50S ribosomal protein L4 (rplD), Citrobacter rodentium

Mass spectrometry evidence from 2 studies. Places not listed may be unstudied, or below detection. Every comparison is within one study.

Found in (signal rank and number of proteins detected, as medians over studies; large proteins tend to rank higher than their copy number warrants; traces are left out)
• colon epithelium (Mus musculus with Citrobacter rodentium) | rank 3200 of 6300 (1 study)

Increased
• EpCAM+ colonic epithelial cells sorted from distal colon of C57BL/6 mice | wild-type C. rodentium-attached cells (6 dpi) vs uninfected | 32x (n=3)
• EpCAM+ colonic epithelial cells sorted from distal colon of C57BL/6 mice | CRM12 C. rodentium-attached cells (6 dpi) vs uninfected | 10x (n=3)
• EpCAM+ colonic epithelial cells sorted from distal colon of C57BL/6 mice | C. rodentium-attached vs non-attached cells, wild-type infection at 6 dpi | 14x (n=3)
• EpCAM+ colonic epithelial cells sorted from distal colon of C57BL/6 mice | C. rodentium-attached vs non-attached cells, CRM12 infection at 6 dpi | 5.4x (n=3)